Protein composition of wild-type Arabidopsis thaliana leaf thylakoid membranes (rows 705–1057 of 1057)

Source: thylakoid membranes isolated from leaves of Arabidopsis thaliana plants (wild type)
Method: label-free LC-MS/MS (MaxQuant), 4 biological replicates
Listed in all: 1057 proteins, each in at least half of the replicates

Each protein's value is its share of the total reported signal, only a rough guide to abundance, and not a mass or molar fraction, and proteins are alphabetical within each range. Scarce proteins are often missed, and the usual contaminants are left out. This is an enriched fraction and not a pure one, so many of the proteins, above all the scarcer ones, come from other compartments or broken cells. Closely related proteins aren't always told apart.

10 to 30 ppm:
Probable membrane metalloprotease ARASP2, chloroplastic (ARASP2); Arginase 1, mitochondrial (ARGAH1); Large ribosomal subunit protein uL3z (ARP1); transaldolase (At1g12230); Alpha/beta-Hydrolases superfamily protein (At1g13820); Pentatricopeptide repeat (PPR) superfamily protein (At1g64430); Histone H1.2 (At2g30620); At2g31490 (At2g31490); Expressed protein (At2g36885); Myosin-G heavy chain-like protein (At2g42975); Probable NADH dehydrogenase [ubiquinone] 1 alpha subcomplex subunit 12 (At3g03100); Peroxisomal 2,4-dienoyl-CoA reductase [(3E)-enoyl-CoA-producing] (At3g12800); Malate dehydrogenase 2, mitochondrial (At3g15020); 6,7-dimethyl-8-ribityllumazine synthase (At3g32930); At4g13220 (At4g13220); Leucine-rich repeat (LRR) family protein (At4g19470); Putative ion channel POLLUX-like 1 (At5g02940); At5g11840 (At5g11840); Alpha/beta-Hydrolases superfamily protein (At5g19850); Chloroplast envelope quinone oxidoreductase homolog (CEQORH); Protein CONSERVED ONLY IN THE GREEN LINEAGE 160, chloroplastic (CGL160); Protein CONSERVED IN THE GREEN LINEAGE AND DIATOMS 27, chloroplastic (CGLD27); ATP-dependent Clp protease proteolytic subunit 5, chloroplastic (CLPP5).
Protein COLD-REGULATED 15B, chloroplastic (COR15B); Cytochrome c oxidase subunit 5b-1, mitochondrial (COX5B-1); Elongation factor G, chloroplastic (CPEFG); Protein CHAPERONE-LIKE PROTEIN OF POR1, chloroplastic (CPP1); Superoxide dismutase [Cu-Zn] 2, chloroplastic (CSD2); Protein LUTEIN DEFICIENT 5, chloroplastic (CYP97A3); Dihydrolipoyllysine-residue acetyltransferase component 5 of pyruvate dehydrogenase complex, chloroplastic (EMB3003); Dehydrin ERD14 (ERD14); Potassium transporter (F18O21_250); AT3g52230/F4F15_340 (F4F15.340); Ferredoxin C 2, chloroplastic (FDC2); Gamma carbonic anhydrase-like 1, mitochondrial (GAMMACAL1); Germin-like protein subfamily 3 member 1 (GLP1); Endoplasmin homolog (HSP90-7); Translation initiation factor IF3-2, chloroplastic (IF3-2/IF3-4); 3-isopropylmalate dehydrogenase 1, chloroplastic (IMDH1/IMDH3); Stress-induced protein KIN2 (KIN2); Sphingoid long-chain bases kinase 2, mitochondrial (LCKB2); AT4g27390/M4I22_200 (M4I22.200); Mitochondrial Rho GTPase 1 (MIRO1); Multiple organellar RNA editing factor 8, chloroplastic/mitochondrial (MORF8); Pentatricopeptide repeat-containing protein MRL1, chloroplastic (MRL1); Magnesium transporter MRS2-11, chloroplastic (MRS2-11).
Cytochrome b (MT-CYB); At5g04750 (MUK11.3); Chlorophyll(ide) b reductase NOL, chloroplastic (NOL); Cysteine synthase, mitochondrial (OASC); Protein ORANGE, chloroplastic (OR); Protein ORANGE-LIKE, chloroplastic (ORLIKE); 6-phosphogluconate dehydrogenase, decarboxylating 3, chloroplastic (PGD3/PGD1); Phosphoglycolate phosphatase 1A, chloroplastic (PGLP1A/PGLP1B); Prohibitin-1, mitochondrial (PHB1); Plastidial pyruvate kinase 2 (PKP2); PLAT domain-containing protein 2 (PLAT2); Pyridoxal reductase, chloroplastic (PLR1); Phosphoenolpyruvate/phosphate translocator 1, chloroplastic (PPT1); Protein PLASTID TRANSCRIPTIONALLY ACTIVE 10 (PTAC10); Ras-related protein RABE1c (RABE1C); RGG repeats nuclear RNA binding protein C (RGGC); Large ribosomal subunit protein eL14y (RPL14B/RPL14A); Large ribosomal subunit protein eL21x/eL21w (RPL21E/RPL21A); Large ribosomal subunit protein uL23cz/uL23cy (rpl23-A); Large ribosomal subunit protein eL28z (RPL28A); Small ribosomal subunit protein eS1z (RPS3AA/RPS3AB); Small ribosomal subunit protein eS4z (RPS4A/RPS4D/RPS4B); Sulfoquinovosyl transferase SQD2 (SQD2).
Thiosulfate/3-mercaptopyruvate sulfurtransferase 1, mitochondrial (STR1); Expressed protein (SWIB2); At3g60810 (T4C21_220); Thiamine thiazole synthase, chloroplastic (THI1); Protein TIC 214 (TIC214); Mitochondrial import inner membrane translocase subunit TIM13 (TIM13); Mitochondrial import inner membrane translocase subunit TIM8 (TIM8); Translocase of chloroplast 34, chloroplastic (TOC34); Mitochondrial import receptor subunit TOM5 homolog (TOM5); Cytochrome b-c1 complex subunit 10, mitochondrial (UCRY); V-type proton ATPase subunit B1 (VHA-B1/VHA-B3/VHA-B2).

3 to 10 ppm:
Protein ACTIVITY OF BC1 COMPLEX KINASE 7, chloroplastic (ABC1K7); ABC transporter B family member 28 (ABCB28); Acyl carrier protein 3, chloroplastic (ACP3/ACP2); ACT domain-containing protein ACR11 (ACR11); Actin-2 (ACT2/ACT8); Glucose-1-phosphate adenylyltransferase large subunit 1, chloroplastic (ADG2); Adenylate kinase 3 (ADK2); Annexin D1 (ANN1); Sodium-dependent phosphate transport protein 1, chloroplastic (ANTR1); Ubiquinol oxidase 4, chloroplastic/chromoplastic (AOX4).
Nodulin-related protein 2 (At1g13930); CAAX amino terminal protease family protein (At1g14270); Phospho-2-dehydro-3-deoxyheptonate aldolase (At1g22410); Large ribosomal subunit protein uL22c (At1g52370); WAS/WASL-interacting family protein (At1g55160); At1g69520/F10D13_17 (At1g69523); MICOS complex subunit, putative (DUF543) (At1g72165/T9N14_2); At1g72640 (At1g72640); At2g01870 (At2g01870); NADH dehydrogenase [ubiquinone] 1 beta subcomplex subunit 3-A (At2g02510/At1g14450).
UPF0548 protein At2g17695 (At2g17695); Probable N-acetyl-gamma-glutamyl-phosphate reductase, chloroplastic (At2g19940); At2g21860/F7D8.18 (At2g21860); Probable transcriptional regulatory protein At2g25830 (At2g25830); Uncharacterized protein At2g37660, chloroplastic (At2g37660); 6,7-dimethyl-8-ribityllumazine synthase, chloroplastic (At2g44050); Expressed protein (At2g44640); Alanine-tRNA ligase (At2g45060); At2g46100 (At2g46100); Low-density receptor-like protein (At3g02900).
NADH dehydrogenase [ubiquinone] iron-sulfur protein 6, mitochondrial (At3g03070); At3g05625 (At3g05625); AT3g15090/K15M2_24 (At3g15090); NADH dehydrogenase [ubiquinone] 1 beta subcomplex subunit 10-B (At3g18410); At3g22210 (At3g22210); CAAX amino terminal protease family protein (At3g26085); AT3G45050 protein (At3g45050); DnaJ (DUF3353) (At3g51140); Excitatory amino acid transporter (At4g20150); Argininosuccinate synthase, chloroplastic (At4g24830).
2-Cys peroxiredoxin BAS1-like, chloroplastic (At5g06290); Translation factor GUF1 homolog, chloroplastic (At5g08650); Isocitrate dehydrogenase [NADP], chloroplastic/mitochondrial (At5g14590/CICDH/ICDH); NADH dehydrogenase [ubiquinone] 1 alpha subcomplex subunit 8-B (At5g18800/At3g06310); 30S ribosomal protein (At5g24490); Probable histone H2A.5 (At5g27670); Pentatricopeptide repeat-containing protein At5g46580, chloroplastic (At5g46580); Uncharacterized protein PAM68-like (At5g52780); Malate dehydrogenase [NADP], chloroplastic (At5g58330); Probable histone H2A.7 (At5g59870).
Thioredoxin superfamily protein (At5g65840); Protein TAB2 homolog, chloroplastic (ATAB2); Beta-D-glucopyranosyl abscisate beta-glucosidase (BGLU18); AT3g56130/F18O21_90 (BLP3); Calmodulin-5 (CAM5/CAM6/CAM7/…); Carbamoyl phosphate synthase arginine-specific large chain, chloroplastic (CARB); NADH--cytochrome b5 reductase 1 (CBR1); ATP-dependent Clp protease ATP-binding subunit CLPT2, chloroplastic (CLPT2); Calnexin homolog 1 (CNX1); Ubiquinone biosynthesis protein (COQ9).
Cytochrome c oxidase subunit 6a, mitochondrial (COX6A); Calvin cycle protein CP12-1, chloroplastic (CP12-1); Chaperonin 60 subunit beta 2, chloroplastic (CPN60B2); Coproporphyrinogen-III oxidase 1, chloroplastic (CPX1); Cytochrome P450 97B3, chloroplastic (CYP97B3); Cytochrome B5 isoform D (CYTB5-D); LL-diaminopimelate aminotransferase, chloroplastic (DAP); Glutathione S-transferase DHAR3, chloroplastic (DHAR3); Chaperone protein dnaJ C76, chloroplastic (DJC76); D-lactate dehydrogenase [cytochrome], mitochondrial (DLD).
Protein DETOXIFICATION 44, chloroplastic (DTX44); 1-deoxy-D-xylulose-5-phosphate synthase, chloroplastic (DXS); Eukaryotic translation initiation factor 5A-2 (ELF5A-2/ELF5A-1/ELF5A-3); RNI-like superfamily protein (EMB2004); Putative ribulose-1,5-bisphosphate carboxylase/oxygenase small subunit N-methyltransferase I (F17A17.1); Outer membrane OMP85 family protein (F9F8.12); Stearoyl-[acyl-carrier-protein] 9-desaturase 7, chloroplastic (FAB2/S-ACP-DES1); Oxaloacetate tautomerase FAHD1, mitochondrial (FAHD1); Protein FATTY ACID EXPORT 2, chloroplastic (FAX2); Protein FATTY ACID EXPORT 3, chloroplastic (FAX3).
Fructose-bisphosphate aldolase 5, cytosolic (FBA5); rRNA 2'-O-methyltransferase fibrillarin 1 (FIB1/FIB2); Superoxide dismutase [Fe] 1, chloroplastic (FSD1); Superoxide dismutase [Fe] 2, chloroplastic (FSD2); Superoxide dismutase [Fe] 3, chloroplastic (FSD3); ATP-dependent zinc metalloprotease FTSH 11, chloroplastic/mitochondrial (FTSH11); Glyceraldehyde-3-phosphate dehydrogenase GAPCP2, chloroplastic (GAPCP2/GAPCP1); Epimerase family protein SDR39U1 homolog, chloroplastic (GC1); Germin-like protein subfamily 3 member 3 (GER3); ATPase GET3B (GET3B).
Nitrogen regulatory protein P-II homolog (GLB1); D-glycerate 3-kinase, chloroplastic (GLYK); Phospholipid hydroperoxide glutathione peroxidase 1, chloroplastic (GPX1); Monothiol glutaredoxin-S12, chloroplastic (GRXS12); Glutathione S-transferase F2 (GSTF2); DNA gyrase subunit A, chloroplastic/mitochondrial (GYRA); Protein high chlorophyll fluorescent 107 (HCF107); Chaperone (HCF222); Delta-aminolevulinic acid dehydratase 1, chloroplastic (HEMB1); Porphobilinogen deaminase, chloroplastic (HEMC).
AT5g63620/MBK5_9 (HER2); Chloroplastic import inner membrane translocase subunit HP30-2 (HP30-2); Heat shock protein 90-2 (HSP90-2/HSP90-3/HSP90-4/…); Isocitrate dehydrogenase [NAD] catalytic subunit 6, mitochondrial (IDH6); Kinesin-like protein KIN-7G (KIN7G); Long chain acyl-CoA synthetase 6, peroxisomal (LACS6); Long chain acyl-CoA synthetase 9, chloroplastic (LACS9); Elongation factor 2 (LOS1); 1-acyl-sn-glycerol-3-phosphate acyltransferase LPAT1, chloroplastic (LPAT1); [Fructose-bisphosphate aldolase]-lysine N-methyltransferase, chloroplastic (LSMT-L).
Non-specific lipid-transfer protein 1 (LTP1); Diaminopimelate decarboxylase 1, chloroplastic (LYSA1/LYSA2); At5g61220 (MAF19.16); Isopentenyl-diphosphate delta-isomerase (MDF20.5); GrpE protein homolog 2, mitochondrial (Mge2); Prostaglandin E synthase 2 (MJC20.26); ABC transporter A family protein (MNC6.19); Outer membrane OMP85 family protein (MOP10.6); 2-oxoglutarate dehydrogenase, mitochondrial (MPA24.10); Mitochondrial pyruvate carrier 4 (MPC4).
Phosphoglycerate mutase family protein (MQB2.16); Acyl carrier protein 2, mitochondrial (MTACP2); UDP-N-acetylmuramoyl-L-alanyl-D-glutamate--2,6-diaminopimelate ligase MurE homolog, chloroplastic (MURE); NF-kappa-B inhibitor-like protein (MWD9.13); Acetylglutamate kinase, chloroplastic (NAGK); Nucleoside diphosphate kinase II, chloroplastic (NDPK2); Outer envelope pore protein 24B, chloroplastic (OEP24B); Outer envelope pore protein 37, chloroplastic (OEP37); Probable plastid-lipid-associated protein 5, chloroplastic (PAP5); Peptide deformylase 1B, chloroplastic/mitochondrial (PDF1B).
Pyruvate dehydrogenase E1 component subunit beta-2, chloroplastic (PDH-E1 BETA/E1-BETA-2); [Pyruvate dehydrogenase (acetyl-transferring)] kinase, mitochondrial (PDK); Ethanolamine-phosphate cytidylyltransferase (PECT1); Phytyl ester synthase 2, chloroplastic (PES2); Aquaporin PIP2-1 (PIP2-1); Plastidial pyruvate kinase 1, chloroplastic (PKP1); Plastidal glycolate/glycerate translocator 1, chloroplastic (PLGG1); Soluble inorganic pyrophosphatase 6, chloroplastic (PPA6); Presequence protease 1, chloroplastic/mitochondrial (PREP1/PREP2); Phosphoserine aminotransferase 1, chloroplastic (PSAT1).
Photosystem II D1 precursor processing protein PSB27-H2, chloroplastic (PSB27-2); Protein PLASTID TRANSCRIPTIONALLY ACTIVE 12, chloroplastic (PTAC12); Protein PLASTID TRANSCRIPTIONALLY ACTIVE 14 (PTAC14); Pentatricopeptide repeat-containing protein At1g74850, chloroplastic (PTAC2); PLASTID TRANSCRIPTIONALLY ACTIVE protein 6, chloroplastic (PTAC6); Protochlorophyllide-dependent translocon component 52, chloroplastic (PTC52); Adenylosuccinate synthetase, chloroplastic (PURA); Ras-related protein RABA1d (RABA1D/RABA1C/RABA1B/…); Ras-related protein RABB1c (RABB1C); Ras-related protein RABD2c (RABD2C/RABD2B).
Ras-related protein RABG3f (RABG3F/RABG3E/RABG3C/…); RGG repeats nuclear RNA binding protein B (RGGB); DEAD-box ATP-dependent RNA helicase 26 (RH26/RH25/RH31); DEAD-box ATP-dependent RNA helicase 53, mitochondrial (RH53); Rho-N domain-containing protein 1, chloroplastic (RHON1); NAD(P)-binding Rossmann-fold superfamily protein (ROQH); Large ribosomal subunit protein uL16z (RPL10A/RPL10B/RPL10C); Large ribosomal subunit protein uL1y (RPL10AB/RPL10AA/RPL10AC); Large ribosomal subunit protein uL11y (RPL12B/RPL12C/RPL12A); Large ribosomal subunit protein eL13z (RPL13B/RPL13D).
Large ribosomal subunit protein uL22y (RPL17B/RPL17A); Large ribosomal subunit protein uL15y (RPL27AB/RPL27AC); Large ribosomal subunit protein uL30y (RPL7B); Large ribosomal subunit protein uL2z (RPL8A/RPL8C); Large ribosomal subunit protein uL10z (RPP0A/RPP0B/RPP0C); Large ribosomal subunit protein P2y (RPP2B/RPP2A); Small ribosomal subunit protein eS12z (RPS12A); Small ribosomal subunit protein uS8z/uS8w (RPS15AA/RPS15AD/RPS15AC); Small ribosomal subunit protein eS25w (RPS25E/RPS25B/RPS25D/…); Small ribosomal subunit protein uS5x (RPS2C/RPS2D).
Small ribosomal subunit protein uS3x (RPS3C/RPS3B/RPS3A); Small ribosomal subunit protein uS7z (RPS5A/RPS5B); Small ribosomal subunit protein eS6z (RPS6A); Small ribosomal subunit protein eS8z (RPS8A); Small COPII coat GTPase SAR1B (SAR1B/SAR1A); Glycerol-3-phosphate dehydrogenase SDP6, mitochondrial (SDP6); Protein SIEVE ELEMENT OCCLUSION B (SEOB); Galactolipid galactosyltransferase SFR2, chloroplastic (SFR2); SOUL heme-binding family protein (SOUL-1); Probable sucrose-phosphate synthase 2 (SPS2).
AT3g23700/MYM9_3 (SRRP1); Starch synthase 1, chloroplastic/amyloplastic (SS1); Starch synthase 2, chloroplastic/amyloplastic (SS2); Thylakoid lumenal P17.1 protein (T15B3_160); Protein TRIGALACTOSYLDIACYLGLYCEROL 2, chloroplastic (TGD2); Myrosinase 1 (TGG1); Myrosinase 2 (TGG2); Protein TIC 20-II, chloroplastic (TIC20-II); Protein TIC 22, chloroplastic (TIC22); Mitochondrial import inner membrane translocase subunit TIM23-2 (TIM23-2).
Mitochondrial import receptor subunit TOM20-3 (TOM20-3); Mitochondrial import receptor subunit TOM9-2 (TOM9-2); Threonine synthase 1, chloroplastic (TS1); Protein VTE6, chloroplastic (VTE6); Xanthine dehydrogenase 2 (XDH2).

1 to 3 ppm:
NADPH-dependent alkenal/one oxidoreductase, chloroplastic (AOR); Calcium-dependent mitochondrial ATP-magnesium/phosphate carrier protein 3 (APC3); aspartate-semialdehyde dehydrogenase (At1g14810); At1g22630/F12K8_2 (At1g22630); Thioredoxin Y2, chloroplastic (At1g43560); F2J10.10 protein (At1g50020); Dimethylallyl, adenosine tRNA methylthiotransferase (At1g62780); Ribulose bisphosphate carboxylase/oxygenase activase, chloroplastic (At1g73110); SLH domain protein (At3g25680); Enoyl-[acyl-carrier-protein] reductase, mitochondrial (At3g45770); Uncharacterized protein At3g61260 (At3g61260); Protein WHAT'S THIS FACTOR 1 homolog, chloroplastic (At4g01037); NAD(P)-binding Rossmann-fold superfamily protein (At4g18810); Probable protein phosphatase 2C 62 (At4g33500); Aspartate--tRNA ligase, chloroplastic/mitochondrial (At4g33760).
Thioredoxin F2, chloroplastic (At5g16400); Branched-chain-amino-acid aminotransferase 3, chloroplastic (BCAT3/BCAT5); At2g35260/T4C15.7 (BCM1); Cystathionine gamma-synthase 1, chloroplastic (CGS1); ATP-dependent Clp protease proteolytic subunit-related protein 3, chloroplastic (CLPR3); Caffeoylshikimate esterase (CSE); Phospho-2-dehydro-3-deoxyheptonate aldolase 1, chloroplastic (DHS1); Pentatricopeptide repeat-containing protein At3g49240, mitochondrial (EMB1796); Glutathione reductase, chloroplastic (EMB2360); ATP-dependent zinc metalloprotease FTSH 3, mitochondrial (FTSH3); Cell division protein FtsZ homolog 1, chloroplastic (FTSZ1); Gamma carbonic anhydrase 1, mitochondrial (GAMMACA1); Glutamate synthase 1 [NADH], chloroplastic (GLT1); DNA gyrase subunit B, chloroplastic (GYRBC/GYRBM); Heat shock protein 90-5, chloroplastic (HSP90-5).
Isopentenyl-diphosphate Delta-isomerase II, chloroplastic (IPP2); Alba DNA/RNA-binding protein (IRP5); 3-methyl-2-oxobutanoate hydroxymethyltransferase 1, mitochondrial (KPHMT1); At2g44060 (LEA26); Lon protease homolog 1, mitochondrial (LON1); Monodehydroascorbate reductase 4, peroxisomal (MDAR4); Malate dehydrogenase 1, cytoplasmic (MDH1/MDH2); Multiple organellar RNA editing factor 5, chloroplastic/mitochondrial (MORF5/MORF6); Puromycin-sensitive aminopeptidase (MPA1); Probable mitochondrial-processing peptidase subunit alpha-2, chloroplastic/mitochondrial (MPPalpha2); NADH-ubiquinone oxidoreductase chain 2 (ND2); External alternative NAD(P)H-ubiquinone oxidoreductase B1, mitochondrial (NDB1); Ferredoxin--nitrite reductase, chloroplastic (NIR1); Nitrilase 1 (NIT1/NIT2); Outer envelope protein 80, chloroplastic (OEP80).
Hyperosmolality-gated Ca2+ permeable channel 3.1 (OSCA3.1); Dolichyl-diphosphooligosaccharide--protein glycosyltransferase 48 kDa subunit (OST48); Protein disulfide-isomerase like 2-1 (PDIL2-1); Alpha-glucan phosphorylase 1 (PHS1); Protoporphyrinogen oxidase 2, chloroplastic/mitochondrial (PPOX2); AT3g09210/F3L24_8 (PTAC13); Glycine-rich RNA-binding protein 5, mitochondrial (RBG5); UDP-arabinopyranose mutase 1 (RGP1/RGP2/RGP3); RGS1-HXK1-interacting protein 1 (RHIP1); Large ribosomal subunit protein eL20y (RPL18AB/RPL18AC/RPL18AD); Large ribosomal subunit protein eL27x (RPL27C/RPL27B); Large ribosomal subunit protein eL34y (RPL34B/RPL34A/RPL34C); Large ribosomal subunit protein eL6z (RPL6A/RPL6B/RPL6C); Small ribosomal subunit protein uS17x (RPS11C/RPS11B/RPS11A); Small ribosomal subunit protein uS15y (RPS13B/RPS13A).
Small ribosomal subunit protein uS9x (RPS16C/RPS16A); Small ribosomal subunit protein uS4z (RPS9B); Protein disulfide-isomerase SCO2 (SCO2); Sulfite oxidase (SOX); Mitochondrial import inner membrane translocase subunit TIM17-2 (TIM17-2); Mitochondrial import inner membrane translocase subunit TIM44-2 (TIM44-2); Transmembrane 9 superfamily member 2 (TMN2/TMN3/TMN4).

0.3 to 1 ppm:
Alpha-crystallin domain 32.1 (ACD321); AAA-type ATPase family protein (At2g18330); Transmembrane protein (At4g00585); Protein kinase superfamily protein (ATATH8); Probable pectin methylesterase CGR2 (CGR2); Chorismate synthase, chloroplastic (EMB1144); Glycine-rich protein 3 (GRP3); Protein MITOFERRINLIKE 1, chloroplastic (MFL1); C5orf35 (MKD15.6); Polyadenylate-binding protein 8 (PAB8); Small ribosomal subunit protein eS26x (RPS26C/RPS26A/RPS26B).